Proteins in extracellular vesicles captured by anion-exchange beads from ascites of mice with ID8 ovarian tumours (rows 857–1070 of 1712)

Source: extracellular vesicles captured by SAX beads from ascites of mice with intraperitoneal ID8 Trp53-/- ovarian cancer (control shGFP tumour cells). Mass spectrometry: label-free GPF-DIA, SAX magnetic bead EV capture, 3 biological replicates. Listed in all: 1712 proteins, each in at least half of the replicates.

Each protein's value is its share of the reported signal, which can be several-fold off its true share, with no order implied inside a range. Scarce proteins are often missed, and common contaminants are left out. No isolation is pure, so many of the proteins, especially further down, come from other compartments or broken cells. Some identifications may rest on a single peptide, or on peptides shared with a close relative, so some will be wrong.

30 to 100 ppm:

| gene | annotated in |
| --- | --- |
| Abraxas2 | cytoplasm and nucleus |
| Acbd3 | Golgi and mitochondrion |
| Add1 | cytoplasm and cytoskeleton |
| Aldh1l1 | cytoplasm and cytosol |
| Ap1b1 | cytoplasmic vesicle and clathrin-coated vesicle membrane |
| Apoc3 | secreted |
| Arpc3 | cytoplasm and cytoskeleton |
| Atg7 | cytoplasm and preautophagosomal structure |
| Atxn2l | membrane and cytoplasm |
| B2m | secreted |
| Bag6 | cytoplasm and cytosol |
| Basp1 | cell membrane and cell projection |
| C1qtnf6 | secreted |
| Calcoco1 | cytoplasm and nucleus |
| Caprin1 | cytoplasm and cytoplasmic ribonucleoprotein granule |
| Cckbr | cell membrane |
| Clstn1 | postsynaptic cell membrane and endoplasmic reticulum |
| Col1a2 | secreted and extracellular space |
| Copg2 | cytoplasm and cytosol |
| Cops4 | cytoplasm and nucleus |
| Cpe | cytoplasmic vesicle and secretory vesicle |
| Ctsd | lysosome and melanosome |
| Edc4 | cytoplasm and p-body |
| Egfr | cell membrane and endoplasmic reticulum |
| Eif1a/Eif1ax | cytoplasm |
| Fcamr | cell membrane |
| Flii | nucleus and cytoplasm |
| Gclm |  |
| Gfpt2 |  |
| Gnptg | secreted and Golgi |
| Grhpr |  |
| Hdac2 | nucleus and cytoplasm |
| Itgb3 | cell membrane and cell projection |
| Mmrn1 | secreted |
| Myl12b |  |
| Naa15 | cytoplasm and nucleus |
| Ndrg1 | cytoplasm and cytosol |
| P01665 |  |
| Pacs1 | Golgi |
| Pafah1b1 | cytoplasm and cytoskeleton |
| Pcbp2 | nucleus and cytoplasm |
| Pdap1 |  |
| Pf4 | secreted |
| Polr3b | nucleus and cytoplasm |
| Ppp1ca | cytoplasm and nucleus |
| Prpf31 | nucleus and cajal body |
| Ptma | nucleus |
| Rab18 | endoplasmic reticulum and Golgi |
| Rab2a | endoplasmic reticulum and melanosome |
| Rigi | cytoplasm and cell projection |
| Rpl19 | cytoplasm |
| Rpl27a | cytoplasm |
| Rpl5 | cytoplasm and nucleus |
| Rps26 | cytoplasm and cytosol |
| Rps5 | cytoplasm and nucleus |
| Sf3a1 | nucleus |
| Sfpq | nucleus and cytoplasm |
| Smarcc1 | nucleus and cytoplasm |
| Snrnp200 | nucleus |
| Snrpb/Snrpn | cytoplasm and cytosol |
| Snx2 | early endosome membrane and cell projection |
| Spon1 | secreted and extracellular space |
| Srsf1 | cytoplasm and nucleus |
| Stat3 | cytoplasm and nucleus |
| Stk24 | cytoplasm and nucleus |
| Tardbp | nucleus and cytoplasm |
| Tcof1 | nucleus and nucleolus |
| Tgoln1 | cell membrane and Golgi |
| Tp53bp1 | nucleus and chromosome |
| Tpr | nucleus and nuclear pore complex |
| Txn | nucleus and cytoplasm |
| Ube2r2 |  |
| Upf1 | cytoplasm and p-body |
| Vcl | cell membrane and cell junction |
| Wipi2 | preautophagosomal structure membrane |
| Ywhab | cytoplasm and melanosome |
| Znf207 | nucleus and chromosome |

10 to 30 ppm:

| gene | annotated in |
| --- | --- |
| Acan | secreted and extracellular space |
| Adcy2 | membrane and cell membrane |
| Adgrg1 | cell membrane and secreted |
| Adk | nucleus and cytoplasm |
| Afm | secreted |
| Akr1b8 | cytoplasm |
| Aldh9a1 | cytoplasm and cytosol |
| Anxa5 |  |
| Apex1 | nucleus and nucleolus |
| Apoc1 | secreted |
| Arcn1 | cytoplasm and Golgi |
| Arg1 | cytoplasm and cytoplasmic granule |
| Arhgef1 | cytoplasm and membrane |
| Arpc2 | cytoplasm and cytoskeleton |
| Atp1a1 | cell membrane and basolateral cell membrane |
| Atp5f1a | mitochondrion and cell membrane |
| Atp6v1a | cytoplasm and cytosol |
| Blvrb | cytoplasm |
| Bzw1 |  |
| C2 | secreted and cell surface |
| Cbr1 | cytoplasm |
| Chm | cytoplasm and cytosol |
| Ciao1 | cytoplasm |
| Cops7a | cytoplasm and nucleus |
| Cpne1 | nucleus and cytoplasm |
| Ctla2a | secreted |
| Ctps1 | cytoplasm and cytosol |
| Cxcl17 | secreted |
| Cyfip1 | cytoplasm and perinuclear region |
| Dclk1 |  |
| Ddx46 | nucleus and cajal body |
| Ddx6 | cytoplasm and p-body |
| Dnm2 | cytoplasm and cytoskeleton |
| Dnmt1 | nucleus and cytoplasm |
| Dpysl3 | cytoplasm and cell projection |
| Drg2 | nucleus and cytoplasm |
| Dync1li1 | cytoplasm and chromosome |
| Ecpas | endoplasmic reticulum and endosome |
| Eif4g2 |  |
| Epb41 | nucleus and cytoplasm |
| Fbln1 | secreted and extracellular space |
| Fbxo44 |  |
| Fgfr3 | cell membrane and cytoplasmic vesicle |
| Fkbp15 | cytoplasm and cell projection |
| Flot2 | cell membrane and membrane |
| Fuca1 | lysosome |
| Fus | nucleus |
| G3bp2 | cytoplasm and stress granule |
| Gart |  |
| Gmps | cytoplasm and cytosol |
| Hdgfl2 | cytoplasm and nucleus |
| Hectd1 |  |
| Hnrnpab | nucleus and cytoplasm |
| Hnrnpd | nucleus and cytoplasm |
| Hnrnpf | nucleus and nucleoplasm |
| Hnrnpl | nucleus and nucleoplasm |
| Hnrnpll |  |
| Hspa4l | cytoplasm and nucleus |
| Htra3 | secreted |
| Htt | cytoplasm and nucleus |
| Igfbp3 | secreted |
| Igfbp6 | secreted |
| Ipo5 | cytoplasm and nucleus |
| Kctd12 | presynaptic cell membrane and postsynaptic cell membrane |
| Khsrp | nucleus and cytoplasm |
| Kpna2 | cytoplasm and nucleus |
| Krt8 | cytoplasm and nucleus |
| Lasp1 | cytoplasm and cell cortex |
| Lima1 | cytoplasm and cell junction |
| Loxl2 | secreted and extracellular space |
| Lsm6 | cytoplasm and nucleus |
| Marcksl1 | cytoplasm and cytoskeleton |
| Matr3 | nucleus |
| Mdc1 | nucleus and chromosome |
| Mdh1 | cytoplasm and cytosol |
| Mpp1 | cell membrane and cell projection |
| Mug2 | secreted |
| Myo1d | cytoplasm and perikaryon |
| Nans | cytoplasm |
| Nars1 | cytoplasm |
| Ncapd2 | nucleus and cytoplasm |
| Ndrg2 | cytoplasm and perinuclear region |
| Nsun2 | nucleus and nucleolus |
| Nucb1 | Golgi and cytoplasm |
| Oxsr1 | cytoplasm |
| P01630 |  |
| P01746 |  |
| P10404 | virion membrane and cell membrane |
| P4ha1 | endoplasmic reticulum |
| Pa2g4 | cytoplasm and nucleus |
| Paip1 | cytoplasm |
| Pcyt1a | cytoplasm and cytosol |
| Pdcl3 | cytoplasm and perinuclear region |
| Pdgfrb | cell membrane and cytoplasmic vesicle |
| Pfkl | cytoplasm |
| Pgam1 |  |
| Pla2g4a | cytoplasm and Golgi |
| Plekhf2 | early endosome membrane and endoplasmic reticulum |
| Plod3 | rough endoplasmic reticulum and endoplasmic reticulum |
| Podn | secreted and extracellular space |
| Ppp1cb | cytoplasm and nucleus |
| Ppp6r1 | cytoplasm |
| Prelp | secreted and extracellular space |
| Prkacb | cytoplasm and cell membrane |
| Psme1 |  |
| Purb | nucleus |
| Pygm |  |
| Rab10 | cytoplasmic vesicle membrane and Golgi |
| Rab3gap2 | cytoplasm and endoplasmic reticulum |
| Rala | cell membrane and cleavage furrow |
| Rars1 | cytoplasm and cytosol |
| Rasl12 |  |
| Rcn3 | endoplasmic reticulum |
| Rela | nucleus and cytoplasm |
| Reln | secreted and extracellular space |
| Rgs3 | cytoplasm and cell membrane |
| Rheb | endomembrane system and lysosome |
| Rpl18a | cytoplasm |
| Rpl7a | cytoplasm |
| Rras2 | cell membrane and Golgi |
| Ryr1 | sarcoplasmic reticulum membrane |
| Septin9 | cytoplasm and cytoskeleton |
| Sez6l | cell membrane and endoplasmic reticulum |
| Sf3a2 | nucleus |
| Slc3a2 | apical cell membrane and cell membrane |
| Smyd5 | cytoplasm |
| Snca | cytoplasm and membrane |
| Strn3 | cytoplasm and membrane |
| Tbc1d4 | cytoplasm |
| Thrap3 | nucleus and nucleoplasm |
| Ufl1 | endoplasmic reticulum and cytoplasm |
| Vwa5a |  |
| Wnk1 | cytoplasm and nucleus |
| Wnt10a | secreted and extracellular space |
| Wnt11 | secreted and extracellular space |
| Xpo7 | cytoplasm and nucleus |
| Ykt6 | cytoplasm and cytosol |